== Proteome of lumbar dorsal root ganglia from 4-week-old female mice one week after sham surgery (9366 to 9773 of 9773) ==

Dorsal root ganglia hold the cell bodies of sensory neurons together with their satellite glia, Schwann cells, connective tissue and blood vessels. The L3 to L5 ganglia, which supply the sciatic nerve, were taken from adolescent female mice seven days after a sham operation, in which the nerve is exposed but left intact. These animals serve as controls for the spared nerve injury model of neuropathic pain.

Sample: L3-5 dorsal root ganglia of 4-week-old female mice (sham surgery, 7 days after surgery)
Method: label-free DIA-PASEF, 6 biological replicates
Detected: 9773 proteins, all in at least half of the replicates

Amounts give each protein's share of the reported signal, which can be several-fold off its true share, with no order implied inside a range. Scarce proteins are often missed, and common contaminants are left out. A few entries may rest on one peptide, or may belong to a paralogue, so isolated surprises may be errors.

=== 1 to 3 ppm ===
Aasdh
Abhd15
Abt1
Adamts5
Adck2
Adcy4
Adcy7
Adcy8
Adh7
Adnp2
Agap2
Aifm3
Ajm1
Akap5
Alkbh8
Amn
Ankrd10
Ankrd2
Ankrd34b
Ankrd34c
Apcdd1
Arhgef5
Ash1l
Asic2
Asxl2
Atg4d
Baz1a
Bcl2l11
Bend3
Bhlhe41
Bmal1
Brms1
Cacnb2/Cacnb3/Cacnb4
Calml4
Capn8
Card9
Ccdc117
Ccdc184
Ccnc
Ccnd3
Ccnl2
Cd276
Cdhr1
Cdk15
Cdk18
Cep20
Cep63
Cflar
Chi3l1
Cir1
Clca3a1
Cmtm7
Cntn3
COA4
Col11a2
Cox17
Cpm
Cpt1b
Cracr2b
Cryba2
Ctns
Ctsk
Cx3cl1
Dalrd3
Dbh
Dbndd1
Dcaf12
Det1
Dlgap3
Dpf3
Dus1l
Dusp19
Efs
Elf1
Elovl2
Eme2
Entpd7
Entr1
Epha3/Epha4/Epha5
Espn
Esr1
Etnppl
F5
Fam221a
Fam53c
Fas
Fastkd1
Fat4
Fbf1
Fbln7
Fbxw2
Fcgr3
Fem1c
Fgd3
Fgl1
Folr1
Foxd2
Frem2
Fstl5
Fxyd5
Fzd3
Gabra3
Gabrb3
Gabrg1/Gabrg2
Gal3st1
Gfpt2
Ggt1
Gimap1
Gimap6
Gipc2
Glyat
Gon4l
Gp1bb
Gpr62
Gramd2b
Grap
Grik4
Has1
Hbp1
Hdac7
Hdac9
Hoga1
Hoxd8
Hpgd
Hps4
Hrh1
Hsf2
Htr3b
Ifnar2
Ift57
Igfbp2
Igfbp3
Iglc2/Iglc3
Immp2l
Ino80b
Ints15
Iqcj-Schip1/Schip1
Itpripl2
Iyd
Jade1
Kat14
Kat6a
Kcnc4
Kcnh1/Kcnh5
Kcnip4
Kcnk9
Kcnn2/Kcnn3
Kcnq3
Kcnq5
Kdm4c
Kera
Kif7
Klf12
Klhdc9
Klrb1a
Kmt5a
Lad1
Lcorl
Lig4
Lin54
Lmo4
Lpl
Lrfn4
Lrp5
Lrrc8e
Lrrk1/Tanc2
Ltbp2
Ly96
Mageh1
Masp1
Matcap2
Mbtps2
Mettl18
Mfsd14b
Mgmt
Mitf/Tfe3
Mlxip
Mospd3
Moxd1
Mpg
Mpig6b
Mt1
Mterf3
Mybl2
Mynn
Myzap
Naa60
Naf1
Nap1l2
Narf
Ncapd2
Ncapd3
Ncf4
Ncoa6
Ndufa4l2
Nectin3
Nedd9
Neil1
Ngrn
Nhlrc1
Nhsl1
Nmb
Nmes1
Npas3
Npr3
Nsmf
Nsun5
Nthl1
Nts
Nwd1
Orc3
Otop1
Otulinl
P3h2
Pcgf5
Pcgf6
Pde8b
Pear1
Pet117
Pgap3
Phex
Pik3cg
Pla2g12a
Pla2g3
Plaur
Plekhh2
Plekhj1
Plekhm1
Pms2
Podxl2
Polr1h
Ppp1r14a
Ppp1r17
Prkag3
Prss16
Pstk
Ptgir
Ptpn5
Ptprb
Pxdc1
Pyroxd2
Qser1
Rab20
Rab37
Ralgds
Rangrf
Rapgef5
Rapsn
Rara/Rarg
Rell2
Repin1
Rgma
Rhbdd3
Rilpl2
Ripor2
Rnf19a
Rnf212b
Rnf26
Ros1
Rreb1
Rwdd2a
Rxylt1
Sav1
Saysd1
Sbk1
Sema6a
Sema6c
Sergef
Serpinb5
Setd6
Sft2d3
Shank2
Shd
She
Shisa2
Sigirr
Sirt7
Slc30a4
Slc31a2
Slc48a1
Slc4a3
Slc6a12
Slco1a6
Slit3
Smad3
Smpx
Snrnp48
Sox13
Spag1
Spn
Spring1
Srfbp1
Srpx2
Ssh1
Stab2
Stimate
Sulf1
Suz12
Taf8
Tank
Tctn2
Tead3
Tenm4
Tgfb1
Thap4
Themis2
Tlr7
Tmco6
Tmeff2
Tmem128
Tmem145
Tmem39b
Tnfaip1
Tnrc6c
Trcg1
Trdmt1
Treml1
Trpv4
Tstd2
Ube2e3
Ubn1
Ubn2
Ubxn8
Ush1g
Wbp1l
Wdr62
Wnk4
Wwtr1
Zbtb14
Zbtb33
Zc3h8
Zc3hav1l
Zcchc2
Zcchc4
Zdhhc1
Zfp2
Zfp646
Znf146
Znf445
Znf48
Znf516
Znf654
Zswim5

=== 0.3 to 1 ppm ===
Alkbh2
Asb7
B4galt7
Ces1f
Chrm2
Clec14a
Cntn4
Cox6a1
Ddb2
Dnajc12
Enho
Fam184b
Fam193b
Flvcr2
Fst
Gpbp1
Gpr151
H2-T23
Jag2
Kcnh5
Kcnn4
Klf3
Klhl2/Klhl3
Leng9
Met
Mst1r
Myt1
Ninj1
Nr2f6
Nudt6
Onecut2
Orc2
Pcdh19
Pip5kl1
Prrt3
Ralgps1
Rasl11b
Rbm43
Rhou
Sall2
Sh2d4a
Siglec12
Simc1
Slc16a6
Slc2a4
Slc2a9
Slc41a2
Slitrk5
Spsb1
Stk17b
Tceal8
Tceanc2
Tcf7
Tie1
Tlr2
Tlr4
Tnfrsf14
Tpcn2
Traf3ip1
Ucp2/Ucp3
Vgll4
Zbtb44
Zcchc7
Zmat1
Znf691